== Rattus norvegicus Propionate--CoA ligase (Acss2) ==

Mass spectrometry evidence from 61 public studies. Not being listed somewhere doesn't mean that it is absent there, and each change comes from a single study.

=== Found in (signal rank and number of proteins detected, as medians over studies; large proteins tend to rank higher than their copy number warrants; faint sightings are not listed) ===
  spermatocytes | #120 of 4300 (1 study)
  spermatids | #180 of 4200 (1 study)
  Sertoli cells | #240 of 4400 (1 study)
  oligodendrocyte precursor cells | #440 of 3400 (1 study)
  PC12 cells | #560 of 3700 (2 studies, 460 to 660)
  cultured neuronal cells | #730 of 6300 (1 study)
  kidney | #760 of 6200 (4 studies, 670 to 1000)
  urine | #470 of 1900 (1 study)
  spinal cord | #920 of 6700 (2 studies, 400 to 1400)
  colon | #490 of 1800 (1 study)
  liver | #840 of 3500 (9 studies, middle half 720 to 1000)
  INS-1 cells | #1100 of 5000 (1 study)
  trigeminal ganglion | #1100 of 4800 (1 study)
  kidney tubules | #1300 of 5900 (1 study)
  right atrium | #1400 of 5700 (1 study)
  left atrium | #1500 of 5600 (1 study)
  cerebellar white matter | #1500 of 4900 (1 study)
  cortical neurons | #1500 of 4700 (1 study)
  cardiomyocytes | #1500 of 4000 (3 studies, 1300 to 2400)
  testis | #1500 of 4400 (2 studies, 1000 to 2000)
  INS-1E cells | #2400 of 10000 (1 study)
  frontal cortex | #1800 of 5800 (2 studies, 1100 to 2600)
  left ventricle | #1900 of 5400 (1 study)
  medial prefrontal cortex | #1800 of 4500 (1 study)
  right ventricle | #1900 of 5300 (1 study)
  cerebellum molecular layer | #2000 of 5100 (1 study)
  hippocampus | #2000 of 5200 (6 studies, 1100 to 3500)
  brain | #1700 of 3900 (3 studies, 1200 to 1800)
  neurointermediate lobe of pituitary | #2400 of 7400 (2 studies, 2000 to 2900)
  NR8383 cells | #2300 of 6000 (1 study)
  heart | #2100 of 4600 (5 studies, 1600 to 2300)
  skeletal muscle | #1900 of 3400 (1 study)
  primary hepatocytes | #1500 of 2200 (1 study)
  heart left ventricle | #1900 of 3300 (4 studies, 1400 to 1900)
  nucleus accumbens | #2600 of 5900 (2 studies, 2500 to 2700)
  submandibular gland | #2300 of 4700 (1 study)
  cardiac fibroblasts | #1900 of 2800 (1 study)
  prostate | #2300 of 3900 (1 study)
  medial amygdala | #2700 of 4500 (1 study)
  glomerulus | #3400 of 6200 (1 study)
  bone marrow mesenchymal stromal cells | #3800 of 7300 (1 study)

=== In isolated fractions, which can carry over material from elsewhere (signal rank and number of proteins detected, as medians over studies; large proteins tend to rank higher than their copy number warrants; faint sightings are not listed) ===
  juxtamedullary renal cortex, depleted of abundant proteins | #290 of 1500 (1 study)
  INS-1E cells, cytoplasm | #1200 of 6800 (1 study)
  frontal cortex, synaptosomes | #1500 of 6700 (1 study)

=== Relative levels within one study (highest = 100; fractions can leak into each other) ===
  kidney 100, testis 18, skeletal muscle 17, lung 5
  tumor cell spheroids 100, angiotumoroids 63, microvascular fragment spheroids 44
  fractions of INS-1E cells: cytoplasm 100, whole 35, membranes 1, nucleus 1

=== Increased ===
  membrane-enriched fraction of rat L6 myoblast cell line differentiated into myotubes | 3 days of differentiation vs undifferentiated myoblasts | 1.5x (n=3)
  membrane-enriched fraction of rat L6 myoblast cell line differentiated into myotubes | 7-day myotubes vs undifferentiated myoblasts | 1.6x (n=3)

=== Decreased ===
  angiotumoroids of primary rat breast tumor cells co-cultured with adipose-derived microvascular fragments in low-attachment culture vs spheroids of primary rat breast tumor cells grown in low-attachment culture | angiotumoroid (tumor cells plus microvascular fragments) vs tumor cell spheroid | 1.6x (n=4)
  colonic epithelial cells isolated from male Wistar Munich rats | bile acid diet (1% w/w, 10 days) vs control diet | 1.4x (n=5)
  rat INS-1E insulinoma cells | thapsigargin 200 nM (16 h) vs untreated | 1.7x (n=2)
  rat INS-1E insulinoma cells | thapsigargin 200 nM (24 h) vs untreated | 2x (n=2)

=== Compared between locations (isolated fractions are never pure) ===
  Rattus norvegicus | cardiac fibroblasts vs cardiomyocytes | 1.9x lower (n=3)
  Rattus norvegicus INS-1E cells | cytoplasm vs total lysate | 2.2x higher (n=3)
  Rattus norvegicus INS-1E cells | membrane fraction vs total lysate | 32x lower (n=3)
  Rattus norvegicus INS-1E cells | nucleus vs total lysate | 41x lower (n=3)
  Rattus norvegicus | tubules vs glomeruli, after ex vivo perifusion | 7.4x higher (n=3)
  Rattus norvegicus | lung vs kidney | 20x lower (n=4)
  heart tissue of rats | right atrium vs right ventricle | 1.8x higher (n=3)
  Rattus norvegicus | leg muscle vs kidney | 5.2x lower (n=4)
  Rattus norvegicus | testis vs kidney | 5.3x lower (n=4)

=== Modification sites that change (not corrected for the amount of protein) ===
  S263 phosphorylation (G3V9U0): differentiated rat L6 myotubes | hyperosmotic stress vs untreated | 2.7x higher (n=3)
  S267 phosphorylation (G3V9U0): differentiated rat L6 myotubes | hyperosmotic stress vs untreated | 1.8x higher (n=3)